Macaca fascicularis Cytochrome c oxidase subunit 7C, mitochondrial (COX7C)

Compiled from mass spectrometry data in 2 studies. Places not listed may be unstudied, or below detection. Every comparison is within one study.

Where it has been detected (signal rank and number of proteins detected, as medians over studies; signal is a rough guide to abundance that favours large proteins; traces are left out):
  cerebral cortex  no. 900 of 5300 (1 study)
  spinal cord  no. 1400 of 5200 (1 study)

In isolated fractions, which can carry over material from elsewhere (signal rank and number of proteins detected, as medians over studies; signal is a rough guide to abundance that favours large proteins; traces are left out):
  cerebral cortex, synaptosomes  no. 200 of 7900 (1 study)